**Tom6 (GEO13367p1) in Drosophila melanogaster [Q6IGW6]**

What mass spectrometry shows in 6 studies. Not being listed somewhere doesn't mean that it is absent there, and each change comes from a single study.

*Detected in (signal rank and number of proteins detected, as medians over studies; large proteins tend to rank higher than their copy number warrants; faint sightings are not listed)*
• prepupa: no. 2300 of 6900 (1 study)
• testis: no. 2300 of 5700 (1 study)

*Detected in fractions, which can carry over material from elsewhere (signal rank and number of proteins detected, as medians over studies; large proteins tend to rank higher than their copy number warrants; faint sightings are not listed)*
• Kc167 cells, nucleus: no. 540 of 3600 (1 study)

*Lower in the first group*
• POLγ exonuclease-deficient mtDNA mutator vs tamas wild-type control, in fat body of third instar Drosophila melanogaster larvae: 1.7x (n=4)
• P. entomophila infection (6 h) vs uninfected, in dissected guts of adult male Drosophila melanogaster: 1.7x (n=5)
• P. entomophila infection (16 h) vs uninfected, in dissected guts of adult male Drosophila melanogaster: 2x (n=5)
• P. entomophila infection (16 h) vs uninfected, in dissected guts of adult female Drosophila melanogaster: 2.9x (n=5)
• salm knockdown vs wild type, in indirect flight muscles of adult Drosophila melanogaster: 11x (n=2)
• POLγ exonuclease-deficient mtDNA mutator vs tamas wild-type control, in whole third instar Drosophila melanogaster larvae: 1.5x (n=4)

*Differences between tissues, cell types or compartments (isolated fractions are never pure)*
• jump muscle vs flight muscle, in Drosophila melanogaster: 17x lower (n=2)